## Proteins in the conditioned medium of Staphylococcus epidermidis cultures

Staphylococcus epidermidis is a common commensal bacterium of human skin and is thought to help keep the pathogen Staphylococcus aureus in check, a balance that is disturbed in atopic dermatitis. The conditioned medium is the liquid left after growing the bacteria, and it holds the proteins they secrete or release. This sample comes from a study testing acacia gum as a topical prebiotic that might favour S. epidermidis, and it represents cultures grown without the gum.

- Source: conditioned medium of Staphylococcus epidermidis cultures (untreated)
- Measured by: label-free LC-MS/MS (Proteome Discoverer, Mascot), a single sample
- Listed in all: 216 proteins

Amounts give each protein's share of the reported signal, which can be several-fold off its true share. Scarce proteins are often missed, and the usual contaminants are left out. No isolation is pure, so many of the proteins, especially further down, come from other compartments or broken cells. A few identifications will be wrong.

Rank	Id	Protein name	Share (%)
1	WP_087587975.1	phenol-soluble modulin PSM-delta	35
2	WP_010959346.1	YSIRK domain-containing triacylglycerol lipase GehD	16
3	WP_001830329.1	DM13 domain-containing protein	8.3
4	WP_002504534.1	hypothetical protein	4.4
5	WP_002497700.1	YSIRK domain-containing triacylglycerol lipase GehC	3.9
6	WP_001831665.1	glucosaminidase domain-containing protein	2
7	WP_001830372.1	hypothetical protein	1.8
8	WP_002504827.1	hypothetical protein	1.5
9	WP_002456424.1	halocin C8 precursor-like protein	1.5
10	WP_001829595.1	phosphopyruvate hydratase	1.3
11	WP_002504825.1	hypothetical protein	1.3
12	WP_001830095.1	beta-class phenol-soluble modulin	1.1
13	ltaS	Lipoteichoic acid synthase	0.78
14	WP_001831993.1	glucose-6-phosphate isomerase	0.67
15	WP_002439509.1	translation elongation factor Ts	0.67
16	WP_002440000.1	NADP-dependent phosphogluconate dehydrogenase	0.67
17	WP_001831650.1	dihydrolipoyl dehydrogenase	0.58
18	argF	Ornithine carbamoyltransferase	0.52
19	WP_001829492.1	type I glutamate--ammonia ligase	0.47
20	WP_002486007.1	oligoendopeptidase F	0.45
21	SERP1959	Uncharacterized lipoprotein SERP1959	0.37
22	WP_001829913.1	F0F1 ATP synthase subunit alpha	0.37
23	WP_002505871.1	hypothetical protein	0.36
24	WP_010959325.1	LPXTG cell wall anchor domain-containing protein	0.35
25	ahpC	Alkyl hydroperoxide reductase C	0.33
26	WP_002438286.1	transporter substrate-binding domain-containing protein	0.33
27	WP_002437929.1	M4 family metallopeptidase	0.33
28	arcA	Arginine deiminase	0.33
29	WP_001831217.1	superoxide dismutase	0.31
30	WP_001832554.1	polyribonucleotide nucleotidyltransferase	0.29
31	WP_002458373.1	heme-dependent peroxidase	0.29
32	WP_001829718.1	50S ribosomal protein L17	0.28
33	WP_002456457.1	S1C family serine protease	0.26
34	acnA	Aconitate hydratase A	0.26
35	WP_002484525.1	DNA starvation/stationary phase protection protein	0.26
36	WP_001830447.1	chaperonin GroEL	0.26
37	WP_001831169.1	catalase	0.25
38	WP_001832728.1	Fe(3+) dicitrate ABC transporter substrate-binding protein	0.23
39	WP_001831741.1	DUF5011 domain-containing protein	0.23
40	WP_002504828.1	hypothetical protein	0.23
41	WP_010959348.1	putative Ig domain-containing protein	0.22
42	WP_001829407.1	IMP dehydrogenase	0.22
43	WP_001832143.1	globin domain-containing protein	0.22
44	WP_002440416.1	adenylosuccinate lyase	0.21
45	WP_001830785.1	leucine--tRNA ligase	0.21
46	WP_001832055.1	global transcriptional regulator SarA	0.2
47	WP_002440176.1	porphobilinogen synthase	0.2
48	WP_001830775.1	alanine dehydrogenase	0.2
49	ileS	Isoleucine--tRNA ligase	0.2
50	WP_002470516.1	YSIRK-type signal peptide-containing protein	0.19
51	WP_001832287.1	elongation factor G	0.19
52	WP_002445736.1	DNA-directed RNA polymerase subunit beta'	0.18
53	WP_001832314.1	50S ribosomal protein L1	0.18
54	WP_001831174.1	aminopeptidase P family protein	0.17
55	WP_001831995.1	Glu/Leu/Phe/Val dehydrogenase	0.16
56	WP_001829938.1	fructose-bisphosphate aldolase	0.16
57	femB	Aminoacyltransferase FemB	0.16
58	WP_002445814.1	hypothetical protein	0.16
59	WP_014532405.1	phenol-soluble modulin PSM-mec	0.15
60	WP_001829380.1	autolysin/adhesin Aae	0.15
61	WP_002438102.1	CHAP domain-containing protein	0.14
62	WP_000852323.1	hypothetical protein	0.14
63	WP_001829930.1	F0F1 ATP synthase subunit beta	0.14
64	WP_001831813.1	DNA polymerase III subunit beta	0.14
65	WP_002469293.1	hypothetical protein	0.14
66	WP_001832289.1	elongation factor Tu	0.13
67	WP_001832399.1	urease subunit alpha	0.13
68	WP_001829811.1	signal transduction protein TRAP	0.13
69	WP_001830798.1	30S ribosomal protein S4	0.13
70	WP_002445731.1	cysteine--tRNA ligase	0.13
71	WP_001830148.1	thioredoxin	0.13
72	WP_002437704.1	cysteine protease staphopain	0.12
73	WP_002440903.1	CHAP domain-containing protein	0.12
74	tkt	Transketolase	0.11
75	ftnA	Bacterial non-heme ferritin	0.11
76	WP_002468313.1	serine hydroxymethyltransferase	0.11
77	WP_001831235.1	nucleoside-diphosphate kinase	0.1
78	WP_001833083.1	DNA-directed RNA polymerase subunit beta	0.1
79	codY	Global transcriptional regulator CodY	0.098
80	cysI	Sulfite reductase [NADPH] hemoprotein beta-component	0.097
81	WP_001829791.1	30S ribosomal protein S3	0.094
82	WP_000282655.1	thymidylate synthase	0.094
83	dnaK	Chaperone protein DnaK	0.093
84	WP_001829787.1	DNA-directed RNA polymerase subunit alpha	0.093
85	pflB	Formate acetyltransferase	0.09
86	WP_001096367.1	beta-lactam sensor/signal transducer BlaR1	0.089
87	WP_000389594.1	hypothetical protein	0.088
88	rplY	Large ribosomal subunit protein bL25	0.088
89	WP_002440540.1	purine-nucleoside phosphorylase	0.087
90	WP_002484963.1	dipeptidase PepV	0.086
91	menB	1,4-dihydroxy-2-naphthoyl-CoA synthase	0.085
92	WP_002500521.1	hypothetical protein	0.083
93	WP_001829665.1	phosphoglycerate kinase	0.082
94	pta	Phosphate acetyltransferase	0.079
95	fda	Fructose-bisphosphate aldolase class 1	0.078
96	rpsL	Small ribosomal subunit protein uS12	0.078
97	WP_001829263.1	CoA-disulfide reductase	0.075
98	WP_002457101.1	methionine--tRNA ligase	0.07
99	WP_001829676.1	ribosome-associated translation inhibitor RaiA	0.066
100	dnaJ	Chaperone protein DnaJ	0.066
101	WP_001096887.1	aminoglycoside O-phosphotransferase APH(3')-IIIa	0.065
102	WP_001831345.1	30S ribosomal protein S6	0.063
103	WP_001830731.1	transaldolase	0.061
104	SERP2086	Putative NAD(P)H nitroreductase SERP2086	0.061
105	WP_001830573.1	glycerol dehydrogenase	0.06
106	WP_001830811.1	hydroxymethylbilane synthase	0.059
107	WP_001829659.1	ATP-dependent Clp endopeptidase proteolytic subunit ClpP	0.059
108	WP_002486034.1	type III-A CRISPR-associated CARF protein Csm6	0.058
109	WP_001833067.1	LCP family protein	0.056
110	WP_001831333.1	single-stranded DNA-binding protein	0.055
111	WP_001829768.1	30S ribosomal protein S8	0.054
112	WP_001829571.1	siderophore ABC transporter substrate-binding protein	0.054
113	WP_001829742.1	50S ribosomal protein L14	0.053
114	WP_002438246.1	2,3-butanediol dehydrogenase	0.052
115	WP_002456664.1	M42 family metallopeptidase	0.051
116	WP_002486018.1	type III-A CRISPR-associated RAMP protein Csm3	0.05
117	WP_001830030.1	pyridoxal 5'-phosphate synthase lyase subunit PdxS	0.049
118	WP_001831193.1	hypothetical protein	0.049
119	WP_002438502.1	molybdate ABC transporter substrate-binding protein	0.049
120	gpmA	2,3-bisphosphoglycerate-dependent phosphoglycerate mutase	0.049
121	WP_001829649.1	HPr(Ser) kinase/phosphatase	0.046
122	WP_010959332.1	KxYKxGKxW signal peptide domain-containing protein	0.045
123	WP_002500529.1	YSIRK-type signal peptide-containing protein	0.045
124	WP_001832086.1	LysM peptidoglycan-binding domain-containing protein	0.044
125	WP_001832701.1	thiol peroxidase	0.044
126	WP_002438408.1	DUF4097 family beta strand repeat-containing protein	0.043
127	WP_002446397.1	oligoendopeptidase F	0.043
128	WP_001829734.1	50S ribosomal protein L22	0.041
129	WP_002468298.1	DNA-directed RNA polymerase subunit delta	0.041
130	WP_001830184.1	acyl carrier protein	0.041
131	WP_002440219.1	formate--tetrahydrofolate ligase	0.041
132	WP_002445783.1	alcohol dehydrogenase AdhP	0.04
133	WP_001829778.1	50S ribosomal protein L5	0.039
134	folE2	GTP cyclohydrolase FolE2	0.039
135	WP_002485139.1	MSCRAMM-like protein SdrH	0.038
136	WP_001832467.1	aminopeptidase	0.037
137	WP_010959194.1	YSIRK signal domain/LPXTG anchor domain surface protein	0.036
138	WP_001831657.1	oleate hydratase	0.036
139	WP_002504812.1	SGNH/GDSL hydrolase family protein	0.036
140	WP_001043863.1	HU family DNA-binding protein	0.035
141	pheT	Phenylalanine--tRNA ligase beta subunit	0.034
142	ilvE	Probable branched-chain-amino-acid aminotransferase	0.034
143	WP_001829788.1	50S ribosomal protein L2	0.033
144	WP_002468023.1	2-oxoacid:acceptor oxidoreductase subunit alpha	0.032
145	WP_001829782.1	50S ribosomal protein L16	0.031
146	WP_001830818.1	bifunctional oligoribonuclease/PAP phosphatase NrnA	0.031
147	WP_002436293.1	50S ribosomal protein L19	0.031
148	WP_001832557.1	30S ribosomal protein S2	0.029
149	WP_002456488.1	deoxyribonuclease IV	0.028
150	WP_002456500.1	alpha-glucosidase	0.028
151	WP_001137495.1	30S ribosomal protein S7	0.028
152	deoB	Phosphopentomutase	0.027
153	WP_002504681.1	hypothetical protein	0.026
154	WP_000952923.1	beta-lactam sensor/signal transducer MecR1	0.026
155	WP_002445729.1	ATP-dependent Clp protease ATP-binding subunit	0.025
156	WP_001831066.1	response regulator transcription factor	0.025
157	WP_001831653.1	pyruvate dehydrogenase (acetyl-transferring) E1 component subunit alpha	0.024
158	WP_001830862.1	valine--tRNA ligase	0.024
159	rplM	Large ribosomal subunit protein uL13	0.024
160	WP_002438073.1	acyltransferase family protein	0.024
161	WP_002438330.1	MarR family transcriptional regulator	0.022
162	WP_001830831.1	pyruvate kinase	0.022
163	WP_001830650.1	L-lactate dehydrogenase	0.022
164	WP_001831260.1	cold shock protein CspA	0.021
165	WP_001829752.1	hypothetical protein	0.021
166	WP_002486084.1	rod shape-determining protein MreC	0.02
167	WP_001096386.1	beta-lactam sensor/signal transducer BlaR1	0.02
168	WP_002438990.1	MetQ/NlpA family ABC transporter substrate-binding protein	0.019
169	WP_001829723.1	30S ribosomal protein S17	0.019
170	WP_002467833.1	ornithine carbamoyltransferase	0.018
171	WP_001831448.1	membrane protein	0.018
172	WP_001829498.1	ATP-dependent protease subunit HslV	0.018
173	WP_002438166.1	fructose-1,6-bisphosphatase	0.017
174	WP_001831740.1	phosphoenolpyruvate--protein phosphotransferase	0.017
175	WP_002504819.1	hypothetical protein	0.017
176	WP_001829942.1	ATP synthase F1 subunit gamma	0.017
177	WP_000733274.1	penicillin-hydrolyzing class A beta-lactamase BlaZ	0.016
178	WP_002498971.1	aminotransferase class I/II-fold pyridoxal phosphate-dependent enzyme	0.016
179	WP_002456351.1	3'-5' exoribonuclease YhaM	0.016
180	WP_002438089.1	L-glutamate gamma-semialdehyde dehydrogenase	0.016
181	WP_001831167.1	glucose-6-phosphate dehydrogenase	0.015
182	WP_001830889.1	citrate synthase	0.014
183	WP_010959294.1	hypothetical protein	0.014
184	WP_001829774.1	adenylate kinase	0.014
185	WP_001829597.1	class 1b ribonucleoside-diphosphate reductase subunit beta	0.014
186	WP_002486275.1	ACP S-malonyltransferase	0.012
187	WP_001830908.1	bifunctional 3-deoxy-7-phosphoheptulonate synthase/chorismate mutase	0.012
188	WP_002438667.1	glutamate--tRNA ligase	0.012
189	WP_001830368.1	nicotinate phosphoribosyltransferase	0.011
190	WP_001830602.1	betaine-aldehyde dehydrogenase	0.011
191	WP_002485328.1	amidophosphoribosyltransferase	0.011
192	WP_002438493.1	nucleoside hydrolase	0.01
193	SERP0996	Probable CtpA-like serine protease	0.0098
194	WP_001831435.1	bifunctional glycosyltransferase family 2 protein/CDP-glycerol:glycerophosphate glycerophosphotransferase	0.0097
195	WP_001829661.1	fatty acid kinase binding subunit FakB1	0.0096
196	parC	DNA topoisomerase 4 subunit A	0.0092
197	WP_001830671.1	3-methyl-2-oxobutanoate hydroxymethyltransferase	0.0085
198	WP_001832499.1	argininosuccinate synthase	0.0083
199	WP_002440300.1	ABC transporter substrate-binding protein/permease	0.0081
200	gyrA	DNA gyrase subunit A	0.008
201	WP_002469274.1	dihydrolipoyl dehydrogenase	0.0074
202	WP_002484975.1	M42 family metallopeptidase	0.0073
203	WP_001832216.1	hypoxanthine phosphoribosyltransferase	0.0072
204	WP_002470185.1	hydroxymethylglutaryl-CoA synthase	0.0069
205	WP_002470547.1	flavocytochrome c	0.0068
206	WP_001829261.1	ketoacyl-ACP synthase III	0.0062
207	WP_001829423.1	YceI family protein	0.0058
208	WP_001255866.1	aminoglycoside nucleotidyltransferase ANT(6)-Ia	0.0057
209	WP_001831654.1	alpha-ketoacid dehydrogenase subunit beta	0.0056
210	WP_002440135.1	alanine--tRNA ligase	0.0049
211	WP_002439562.1	2-oxoacid:ferredoxin oxidoreductase subunit beta	0.0044
212	WP_010959324.1	amidase domain-containing protein	0.003
213	WP_002504833.1	hypothetical protein	0.0025
214	WP_000134539.1	hypothetical protein	0.0015
215	pdhC	Dihydrolipoyllysine-residue acetyltransferase component of pyruvate dehydrogenase complex	0.0012
216	WP_001830335.1	HTH-type transcriptional regulator MgrA	0.00095

Phenol-soluble modulins, the small amphipathic peptides that staphylococci secrete in large amounts, rank near the top together with the secreted triacylglycerol lipases GehD and GehC and several cell wall-associated or signal peptide-bearing proteins. Glycolytic enzymes, chaperonin GroEL and elongation factors also appear. These cytoplasmic proteins are routinely found in bacterial supernatants, through cell lysis or non-classical export.